# Equus caballus Metalloproteinase inhibitor 3 (TIMP3)

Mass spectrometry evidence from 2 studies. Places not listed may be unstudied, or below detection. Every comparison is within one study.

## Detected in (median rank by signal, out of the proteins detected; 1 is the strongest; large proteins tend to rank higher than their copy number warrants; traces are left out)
  articular cartilage | rank 46 of 3000 (1 study)
  deep digital flexor tendon | rank 390 of 3900 (1 study)
  superficial digital flexor tendon | rank 680 of 4600 (1 study)
  common digital extensor tendon | rank 1900 of 3800 (1 study)

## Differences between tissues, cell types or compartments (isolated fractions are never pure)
  Equus caballus; deep digital flexor tendon vs common digital extensor tendon: 7-fold higher (n=19)
  Equus caballus; superficial digital flexor tendon vs common digital extensor tendon: 3.5-fold higher (n=19)